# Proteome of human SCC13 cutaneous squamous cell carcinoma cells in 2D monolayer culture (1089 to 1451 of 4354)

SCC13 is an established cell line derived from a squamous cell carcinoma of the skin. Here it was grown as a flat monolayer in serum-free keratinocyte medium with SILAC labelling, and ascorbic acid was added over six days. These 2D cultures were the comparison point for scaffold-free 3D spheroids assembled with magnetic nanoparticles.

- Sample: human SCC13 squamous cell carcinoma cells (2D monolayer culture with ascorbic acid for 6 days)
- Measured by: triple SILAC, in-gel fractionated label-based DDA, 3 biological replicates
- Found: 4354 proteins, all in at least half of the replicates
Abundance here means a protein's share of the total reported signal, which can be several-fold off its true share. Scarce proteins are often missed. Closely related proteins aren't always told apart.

gene	protein	share (ppm)	seen in
RAB11FIP1	Rab11 family-interacting protein 1	120	3/3
NAXE	NAD(P)H-hydrate epimerase	120	2/3
DNAJC8	DnaJ homolog subfamily C member 8	120	3/3
EML2	Echinoderm microtubule-associated protein-like 2	120	3/3
SH3GL1	Endophilin-A2	120	3/3
DCTN4	Dynactin subunit 4	120	3/3
KIFC1	Kinesin-like protein KIFC1	120	3/3
UTRN	Utrophin	120	3/3
SLC16A1	Monocarboxylate transporter 1	120	3/3
CNP	2',3'-cyclic-nucleotide 3'-phosphodiesterase	120	3/3
EIF2D	Eukaryotic translation initiation factor 2D	120	3/3
SLTM	SAFB-like transcription modulator	120	3/3
LETM1	Mitochondrial proton/calcium exchanger protein	120	3/3
MMS19	MMS19 nucleotide excision repair protein homolog	120	3/3
ACSL4	Long-chain-fatty-acid--CoA ligase 4	120	3/3
TSR1	Pre-rRNA-processing protein TSR1 homolog	120	3/3
HSD17B10	3-hydroxyacyl-CoA dehydrogenase type-2	120	2/3
TOMM40	Mitochondrial import receptor subunit TOM40 homolog	120	3/3
BAZ1A	Bromodomain adjacent to zinc finger domain protein 1A	120	3/3
TUT7	Terminal uridylyltransferase 7	120	3/3
ALDH1A1	Aldehyde dehydrogenase 1A1	120	3/3
EML4	Echinoderm microtubule-associated protein-like 4	120	3/3
PSPH	Phosphoserine phosphatase	120	3/3
OXSR1	Serine/threonine-protein kinase OSR1	120	3/3
VAPB	Vesicle-associated membrane protein-associated protein B/C	120	3/3
MAN2A1	Alpha-mannosidase 2	120	3/3
DHX36	ATP-dependent DNA/RNA helicase DHX36	120	3/3
HMOX2	Heme oxygenase 2	120	3/3
HSPA4L	Heat shock 70 kDa protein 4L	120	3/3
DNAJC7	DnaJ homolog subfamily C member 7	120	3/3
PBRM1	Protein polybromo-1	120	3/3
NCLN	BOS complex subunit NCLN	120	3/3
IRF2BP2	Interferon regulatory factor 2-binding protein 2	120	3/3
CLPX	ATP-dependent clpX-like chaperone, mitochondrial	120	3/3
COPS5	COP9 signalosome complex subunit 5	120	3/3
LAMA5	Laminin subunit alpha-5	120	3/3
POP1	Ribonucleases P/MRP protein subunit POP1	120	3/3
HM13	Signal peptide peptidase	120	3/3
MYO6	Unconventional myosin-VI	120	3/3
PTPN11	Tyrosine-protein phosphatase non-receptor type 11	120	3/3
MVD	Diphosphomevalonate decarboxylase	120	3/3
TRMT10C	tRNA methyltransferase 10 homolog C	120	3/3
RFC1	Replication factor C subunit 1	120	3/3
RDH11	Retinol dehydrogenase 11	120	3/3
IGFBP7	Insulin-like growth factor-binding protein 7	120	3/3
VPS26A	Vacuolar protein sorting-associated protein 26A	120	3/3
TIAL1	Nucleolysin TIAR	120	3/3
NAA10	N-alpha-acetyltransferase 10	120	3/3
HERC4	Probable E3 ubiquitin-protein ligase HERC4	120	3/3
RNF213	E3 ubiquitin-protein ligase RNF213	110	3/3
FAF1	FAS-associated factor 1	110	3/3
GNPDA1	Glucosamine-6-phosphate deaminase 1	110	3/3
RNF114	E3 ubiquitin-protein ligase RNF114	110	3/3
PPP6R3	Serine/threonine-protein phosphatase 6 regulatory subunit 3	110	3/3
TUT4	Terminal uridylyltransferase 4	110	3/3
DNAJB11	DnaJ homolog subfamily B member 11	110	3/3
WDR12	Ribosome biogenesis protein WDR12	110	3/3
NUDT5	ADP-sugar pyrophosphatase	110	3/3
FHL1	Four and a half LIM domains protein 1	110	3/3
DNAJB6	DnaJ homolog subfamily B member 6	110	3/3
RPS6KA3	Ribosomal protein S6 kinase alpha-3	110	3/3
DDX39A	ATP-dependent RNA helicase DDX39A	110	3/3
SH3PXD2B	SH3 and PX domain-containing protein 2B	110	3/3
IDH2	Isocitrate dehydrogenase [NADP], mitochondrial	110	3/3
CUL2	Cullin-2	110	3/3
DHX38	Pre-mRNA-splicing factor ATP-dependent RNA helicase PRP16	110	3/3
VAPA	Vesicle-associated membrane protein-associated protein A	110	3/3
GPS1	COP9 signalosome complex subunit 1	110	3/3
DYNC1LI2	Cytoplasmic dynein 1 light intermediate chain 2	110	3/3
FBLN2	Fibulin-2	110	3/3
FBLIM1	Filamin-binding LIM protein 1	110	3/3
FDFT1	Squalene synthase	110	3/3
FAM98B	Protein FAM98B	110	3/3
RRP1B	Ribosomal RNA processing protein 1 homolog B	110	3/3
PSMD9	26S proteasome non-ATPase regulatory subunit 9	110	3/3
PSMD8	26S proteasome non-ATPase regulatory subunit 8	110	3/3
SUMO1	Small ubiquitin-related modifier 1	110	3/3
FERMT1	Fermitin family homolog 1	110	3/3
CTSB	Cathepsin B	110	3/3
BIRC6	Dual E2 ubiquitin-conjugating enzyme/E3 ubiquitin-protein ligase BIRC6	110	3/3
SHMT1	Serine hydroxymethyltransferase, cytosolic	110	3/3
SGTA	Small glutamine-rich tetratricopeptide repeat-containing protein alpha	110	3/3
TTN	Titin	110	3/3
RRP1	Ribosomal RNA processing protein 1 homolog A	110	3/3
KPNA4	Importin subunit alpha-3	110	3/3
GTF3C1	General transcription factor 3C polypeptide 1	110	3/3
ISYNA1	Inositol-3-phosphate synthase 1	110	3/3
RACGAP1	Rac GTPase-activating protein 1	110	3/3
NUP160	Nuclear pore complex protein Nup160	110	3/3
PSME3	Proteasome activator complex subunit 3	110	3/3
H3-7	Histone H3-7	110	3/3
RBM17	Splicing factor 45	110	3/3
MYCBP2	E3 ubiquitin-protein ligase MYCBP2	110	3/3
MMP14	Matrix metalloproteinase-14	110	3/3
CEBPZ	CCAAT/enhancer-binding protein zeta	110	3/3
EFHD2	EF-hand domain-containing protein D2	110	3/3
NUP107	Nuclear pore complex protein Nup107	110	3/3
PMPCB	Mitochondrial-processing peptidase subunit beta	110	3/3
RAVER1	Ribonucleoprotein PTB-binding 1	110	3/3
PCM1	Pericentriolar material 1 protein	110	3/3
GIPC1	PDZ domain-containing protein GIPC1	110	3/3
CAT	Catalase	110	3/3
ALYREF	THO complex subunit 4	110	3/3
HOOK3	Protein Hook homolog 3	110	3/3
EHD4	EH domain-containing protein 4	110	3/3
UBE3C	Ubiquitin-protein ligase E3C	110	3/3
GBF1	Golgi-specific brefeldin A-resistance guanine nucleotide exchange factor 1	110	3/3
NXF1	Nuclear RNA export factor 1	110	3/3
PMPCA	Mitochondrial-processing peptidase subunit alpha	110	3/3
ABCF3	ATP-binding cassette sub-family F member 3	110	3/3
ARFGEF1	Brefeldin A-inhibited guanine nucleotide-exchange protein 1	110	3/3
COPS3	COP9 signalosome complex subunit 3	110	3/3
IGF2BP1	Insulin-like growth factor 2 mRNA-binding protein 1	100	3/3
EMG1	Ribosomal RNA small subunit methyltransferase NEP1	100	2/3
SERPINB6	Serpin B6	100	3/3
NUP188	Nucleoporin NUP188	100	3/3
SAMHD1	Deoxynucleoside triphosphate triphosphohydrolase SAMHD1	100	3/3
ACSL1	Long-chain-fatty-acid--CoA ligase 1	100	3/3
UCHL5	Ubiquitin carboxyl-terminal hydrolase isozyme L5	100	3/3
NANS	N-acetylneuraminate-9-phosphate synthase	100	3/3
CTSZ	Cathepsin Z	100	3/3
SMC4	Structural maintenance of chromosomes protein 4	100	3/3
ENO2/ENO3	Gamma-enolase	100	3/3
NEXN	Nexilin	100	3/3
PPIA	Peptidyl-prolyl cis-trans isomerase A	100	3/3
UTP14A	U3 small nucleolar RNA-associated protein 14 homolog A	100	3/3
VTA1	Vacuolar protein sorting-associated protein VTA1 homolog	100	3/3
IK	Protein Red	100	3/3
PDLIM2	PDZ and LIM domain protein 2	100	3/3
RRS1	Ribosome biogenesis regulatory protein homolog	100	3/3
PACSIN3	Protein kinase C and casein kinase substrate in neurons protein 3	100	3/3
AP3D1	AP-3 complex subunit delta-1	100	3/3
SNX2	Sorting nexin-2	100	3/3
PAPOLA	Poly(A) polymerase alpha	100	3/3
LANCL2	LanC-like protein 2	100	3/3
DHRS1	Dehydrogenase/reductase SDR family member 1	100	3/3
CCAR1	Cell division cycle and apoptosis regulator protein 1	100	3/3
RPAP3	RNA polymerase II-associated protein 3	100	3/3
HAT1	Histone acetyltransferase type B catalytic subunit	100	3/3
CPSF1	Cleavage and polyadenylation specificity factor subunit 1	99	3/3
PTGR1	Prostaglandin reductase 1	99	3/3
AIMP2	Aminoacyl tRNA synthase complex-interacting multifunctional protein 2	99	3/3
NDUFA10	NADH dehydrogenase [ubiquinone] 1 alpha subcomplex subunit 10, mitochondrial	99	3/3
SRSF1	Serine/arginine-rich splicing factor 1	99	3/3
TATDN1	Deoxyribonuclease TATDN1	99	3/3
SCYL1	N-terminal kinase-like protein	99	3/3
FKBP3	Peptidyl-prolyl cis-trans isomerase FKBP3	99	3/3
ILK	Scaffold protein ILK	98	3/3
STK3	Serine/threonine-protein kinase 3	98	3/3
PUM1	Pumilio homolog 1	98	3/3
BCAR1	Breast cancer anti-estrogen resistance protein 1	98	3/3
EMILIN1	EMILIN-1	98	3/3
WDR82	WD repeat-containing protein 82	97	3/3
ZNF638	Zinc finger protein 638	97	3/3
SSRP1	FACT complex subunit SSRP1	97	3/3
ECI1	Enoyl-CoA delta isomerase 1, mitochondrial	97	3/3
AKAP12	A-kinase anchor protein 12	96	3/3
COLGALT1	Procollagen galactosyltransferase 1	96	3/3
DNPEP	Aspartyl aminopeptidase	96	3/3
SNRPB/SNRPN	Small nuclear ribonucleoprotein-associated proteins B and B'	96	3/3
PDCL3	Phosducin-like protein 3	96	3/3
TRMT1	tRNA (guanine(26)-N(2))-dimethyltransferase	96	3/3
FHL3	Four and a half LIM domains protein 3	96	3/3
MTAP	S-methyl-5'-thioadenosine phosphorylase	96	3/3
POLR1C	DNA-directed RNA polymerases I and III subunit RPAC1	96	3/3
HSD17B12	Very-long-chain 3-oxoacyl-CoA reductase	95	3/3
HTRA1	Serine protease HTRA1	95	3/3
GRHPR	Glyoxylate reductase/hydroxypyruvate reductase	95	3/3
PLEKHA5	Pleckstrin homology domain-containing family A member 5	95	3/3
TNPO3	Transportin-3	95	3/3
TRIP10	Cdc42-interacting protein 4	95	3/3
SRPRA	Signal recognition particle receptor subunit alpha	95	3/3
MOV10	Helicase MOV-10	94	3/3
RPL9	Large ribosomal subunit protein uL6	94	2/3
ATL3	Atlastin-3	94	3/3
GAK	Cyclin-G-associated kinase	94	3/3
STAT2	Signal transducer and activator of transcription 2	94	3/3
SCAMP3	Secretory carrier-associated membrane protein 3	94	3/3
CHTOP	Chromatin target of PRMT1 protein	94	3/3
FBN1	Fibrillin-1	94	3/3
CHMP5	Charged multivesicular body protein 5	94	3/3
POGZ	Pogo transposable element with ZNF domain	93	3/3
NUP50	Nuclear pore complex protein Nup50	93	3/3
SERPINB2	Plasminogen activator inhibitor 2	93	3/3
COL1A2	Collagen alpha-2(I) chain	93	3/3
ARFGAP1	ADP-ribosylation factor GTPase-activating protein 1	93	3/3
CIAPIN1	Anamorsin	93	3/3
SCD	Stearoyl-CoA desaturase	93	3/3
RDX	Radixin	93	3/3
MAT2B	Methionine adenosyltransferase 2 subunit beta	93	3/3
ACAA1	3-ketoacyl-CoA thiolase, peroxisomal	92	3/3
ARHGEF5	Rho guanine nucleotide exchange factor 5	92	3/3
NPLOC4	Nuclear protein localization protein 4 homolog	92	3/3
TXLNA	Alpha-taxilin	92	3/3
NIT2	Omega-amidase NIT2	92	3/3
EIF4E	Eukaryotic translation initiation factor 4E	91	2/3
SLAIN2	SLAIN motif-containing protein 2	91	3/3
PCYT2	Ethanolamine-phosphate cytidylyltransferase	91	3/3
VASP	Vasodilator-stimulated phosphoprotein	91	3/3
KIF11	Kinesin-like protein KIF11	91	3/3
MAPK14	Mitogen-activated protein kinase 14	91	3/3
SMC1A	Structural maintenance of chromosomes protein 1A	91	3/3
TRIM33	E3 ubiquitin-protein ligase TRIM33	91	3/3
SVIL	Supervillin	91	3/3
UHRF1	E3 ubiquitin-protein ligase UHRF1	91	3/3
SLC25A11	Mitochondrial 2-oxoglutarate/malate carrier protein	91	3/3
CELF1	CUGBP Elav-like family member 1	90	3/3
WRNIP1	ATPase WRNIP1	90	3/3
AQR	RNA helicase aquarius	90	3/3
CSPG4	Chondroitin sulfate proteoglycan 4	90	3/3
UBAP2	Ubiquitin-associated protein 2	90	3/3
CFL1	Cofilin-1	89	3/3
NCAPH	Condensin complex subunit 2	89	3/3
LGALS1	Galectin-1	89	3/3
KYAT3	Kynurenine--oxoglutarate transaminase 3	89	3/3
CHMP2B	Charged multivesicular body protein 2b	88	3/3
ACOT7	Cytosolic acyl coenzyme A thioester hydrolase	88	3/3
CHCHD3	MICOS complex subunit MIC19	88	3/3
CAPZA2	F-actin-capping protein subunit alpha-2	88	3/3
PDXDC1	Pyridoxal-dependent decarboxylase domain-containing protein 1	88	3/3
MTOR	Serine/threonine-protein kinase mTOR	88	3/3
SRPRB	Signal recognition particle receptor subunit beta	88	3/3
IDH3B	Isocitrate dehydrogenase [NAD] subunit beta, mitochondrial	88	3/3
POLA1	DNA polymerase alpha catalytic subunit	88	3/3
COPS2	COP9 signalosome complex subunit 2	88	3/3
OGA	Protein O-GlcNAcase	88	3/3
KIAA1671	Uncharacterized protein KIAA1671	88	3/3
STK24	Serine/threonine-protein kinase 24	87	3/3
MRE11	Double-strand break repair protein MRE11	87	3/3
PDE12	2',5'-phosphodiesterase 12	87	3/3
DAZAP1	DAZ-associated protein 1	87	3/3
DENR	Density-regulated protein	87	3/3
SPTLC1	Serine palmitoyltransferase 1	87	3/3
EHBP1	EH domain-binding protein 1	87	3/3
COPG2	Coatomer subunit gamma-2	87	3/3
RHOA	Transforming protein RhoA	87	3/3
SF3B4	Splicing factor 3B subunit 4	86	3/3
ASMTL	Probable bifunctional dTTP/UTP pyrophosphatase/methyltransferase protein	86	3/3
TAF15	TATA-binding protein-associated factor 2N	86	3/3
ATXN10	Ataxin-10	86	3/3
ACOT9	Acyl-coenzyme A thioesterase 9, mitochondrial	86	3/3
SAE1	SUMO-activating enzyme subunit 1	86	3/3
USP39	Ubiquitin carboxyl-terminal hydrolase 39	86	3/3
RBM34	RNA-binding protein 34	86	3/3
EHMT1	Histone-lysine N-methyltransferase EHMT1	86	3/3
CYB5R1	NADH-cytochrome b5 reductase 1	85	3/3
HNRNPDL	Heterogeneous nuclear ribonucleoprotein D-like	85	3/3
EIF6	Eukaryotic translation initiation factor 6	85	2/3
RPL18A	Large ribosomal subunit protein eL20	85	3/3
MRPL1	Large ribosomal subunit protein uL1m	85	3/3
IDH3A	Isocitrate dehydrogenase [NAD] subunit alpha, mitochondrial	85	3/3
CD63	CD63 antigen	85	3/3
PDS5B	Sister chromatid cohesion protein PDS5 homolog B	85	3/3
FGFBP1	Fibroblast growth factor-binding protein 1	85	3/3
VRK1	Serine/threonine-protein kinase VRK1	85	3/3
NVL	Nuclear valosin-containing protein-like	85	3/3
DNTTIP2	Deoxynucleotidyltransferase terminal-interacting protein 2	85	3/3
TRMT6	tRNA (adenine(58)-N(1))-methyltransferase non-catalytic subunit TRM6	84	3/3
PKN2	Serine/threonine-protein kinase N2	84	3/3
PPP2R5D	Serine/threonine-protein phosphatase 2A 56 kDa regulatory subunit delta isoform	84	3/3
RRP12	RRP12-like protein	84	3/3
NDRG1	Protein NDRG1	84	3/3
RAD21	Double-strand-break repair protein rad21 homolog	84	3/3
LCOR	Ligand-dependent corepressor	84	3/3
PEPD	Xaa-Pro dipeptidase	83	3/3
TUBB8	Tubulin beta-8 chain	83	3/3
KLC2	Kinesin light chain 2	83	3/3
EIF2B5	Translation initiation factor eIF2B subunit epsilon	83	3/3
RBM15	RNA-binding protein 15	83	3/3
NCAPD2	Condensin complex subunit 1	83	3/3
CAMSAP2	Calmodulin-regulated spectrin-associated protein 2	82	3/3
PACSIN2	Protein kinase C and casein kinase substrate in neurons protein 2	82	3/3
PPP5C	Serine/threonine-protein phosphatase 5	82	3/3
VPS13C	Intermembrane lipid transfer protein VPS13C	82	3/3
FAT1	Protocadherin Fat 1	82	3/3
RIPK1	Receptor-interacting serine/threonine-protein kinase 1	82	3/3
SPART	Spartin	82	3/3
SMARCE1	SWI/SNF-related matrix-associated actin-dependent regulator of chromatin subfamily E member 1	82	3/3
HMGB3	High mobility group protein B3	82	3/3
EIF2B1	Translation initiation factor eIF2B subunit alpha	82	3/3
ARHGDIB	Rho GDP-dissociation inhibitor 2	82	3/3
LPP	Lipoma-preferred partner	82	3/3
NUP88	Nuclear pore complex protein Nup88	81	3/3
MRPS22	Small ribosomal subunit protein mS22	81	3/3
CDK13	Cyclin-dependent kinase 13	81	3/3
SNRNP40	U5 small nuclear ribonucleoprotein 40 kDa protein	81	3/3
BLVRA	Biliverdin reductase A	81	3/3
TUBB2A/TUBB2B	Tubulin beta-2A chain	81	3/3
ATP6V1E1	V-type proton ATPase subunit E 1	81	3/3
PPIB	Peptidyl-prolyl cis-trans isomerase B	81	2/3
NIFK	MKI67 FHA domain-interacting nucleolar phosphoprotein	81	3/3
ZMPSTE24	CAAX prenyl protease 1 homolog	81	3/3
ADPRS	ADP-ribosylhydrolase ARH3	81	3/3
CRNKL1	Crooked neck-like protein 1	81	3/3
LARS2	Leucine--tRNA ligase, mitochondrial	81	3/3
COL1A1	Collagen alpha-1(I) chain	80	3/3
KPNA6	Importin subunit alpha-7	80	3/3
GSK3B	Glycogen synthase kinase-3 beta	80	3/3
GNL2	Nucleolar GTP-binding protein 2	80	3/3
ALDH3A2	Aldehyde dehydrogenase family 3 member A2	80	3/3
COL7A1	Collagen alpha-1(VII) chain	80	3/3
CUL4B	Cullin-4B	80	3/3
GMPPA	Mannose-1-phosphate guanylyltransferase regulatory subunit alpha	80	3/3
PPAT	Amidophosphoribosyltransferase	80	3/3
KRT15	Keratin, type I cytoskeletal 15	80	3/3
PAFAH1B3	Platelet-activating factor acetylhydrolase IB subunit alpha1	80	3/3
RPL24	Large ribosomal subunit protein eL24	80	2/3
CBX3	Chromobox protein homolog 3	80	2/3
FAR1	Fatty acyl-CoA reductase 1	80	3/3
NIT1	Deaminated glutathione amidase	79	3/3
SELENOO	Protein adenylyltransferase SelO, mitochondrial	79	3/3
UFL1	E3 UFM1-protein ligase 1	79	3/3
TNS4	Tensin-4	79	3/3
USP8	Ubiquitin carboxyl-terminal hydrolase 8	79	3/3
MCCC2	Methylcrotonoyl-CoA carboxylase beta chain, mitochondrial	79	3/3
GNAI3	Guanine nucleotide-binding protein G(i) subunit alpha-3	79	3/3
MMUT	Methylmalonyl-CoA mutase, mitochondrial	79	3/3
RAB34	Ras-related protein Rab-34	79	3/3
AKAP8L	A-kinase anchor protein 8-like	79	3/3
MYO9B	Unconventional myosin-IXb	79	3/3
ADD1	Alpha-adducin	79	3/3
SFXN1	Sideroflexin-1	79	3/3
MAP7D1	MAP7 domain-containing protein 1	78	3/3
SYAP1	Synapse-associated protein 1	78	3/3
PSMG1	Proteasome assembly chaperone 1	78	3/3
ACAD11	Acyl-CoA dehydrogenase family member 11	78	3/3
RAD50	DNA repair protein RAD50	78	3/3
DPYSL3	Dihydropyrimidinase-related protein 3	78	3/3
STUB1	E3 ubiquitin-protein ligase CHIP	78	3/3
CSTF3	Cleavage stimulation factor subunit 3	78	3/3
PTPN13	Tyrosine-protein phosphatase non-receptor type 13	78	3/3
HSPA2	Heat shock-related 70 kDa protein 2	78	3/3
PAPSS1	Bifunctional 3'-phosphoadenosine 5'-phosphosulfate synthase 1	77	3/3
GSDME	Gasdermin-E	77	3/3
PC	Pyruvate carboxylase, mitochondrial	77	3/3
RECQL	ATP-dependent DNA helicase Q1	77	3/3
PTPRF	Receptor-type tyrosine-protein phosphatase F	77	3/3
PYM1	Partner of Y14 and mago	77	3/3
DNAJA3	DnaJ homolog subfamily A member 3, mitochondrial	77	3/3
PSAT1	Phosphoserine aminotransferase	77	3/3
PPP6R1	Serine/threonine-protein phosphatase 6 regulatory subunit 1	77	3/3
AKR7A2	Aflatoxin B1 aldehyde reductase member 2	77	3/3
NAE1	NEDD8-activating enzyme E1 regulatory subunit	77	3/3
PSMF1	Proteasome inhibitor PI31 subunit	77	3/3
DCXR	L-xylulose reductase	76	3/3
UBXN1	UBX domain-containing protein 1	76	3/3
VWA8	von Willebrand factor A domain-containing protein 8	76	3/3
CAV1	Caveolin-1	76	3/3
SLC4A1AP	Kanadaptin	76	3/3
LMAN2	Vesicular integral-membrane protein VIP36	76	3/3
WDR11	WD repeat-containing protein 11	76	3/3
NHERF1	Na(+)/H(+) exchange regulatory cofactor NHE-RF1	76	3/3
METTL3	N(6)-adenosine-methyltransferase catalytic subunit METTL3	76	3/3
RBM22	Pre-mRNA-splicing factor RBM22	76	3/3
PFN1	Profilin-1	76	3/3
ARHGEF12	Rho guanine nucleotide exchange factor 12	76	3/3
PKP1	Plakophilin-1	75	3/3
GALNT3	Polypeptide N-acetylgalactosaminyltransferase 3	75	3/3
LBR	Delta(14)-sterol reductase LBR	75	3/3
SDHB	Succinate dehydrogenase [ubiquinone] iron-sulfur subunit, mitochondrial	75	3/3
RPS5	Small ribosomal subunit protein uS7	75	2/3
CSK	Tyrosine-protein kinase CSK	75	3/3
MICALL1	MICAL-like protein 1	75	3/3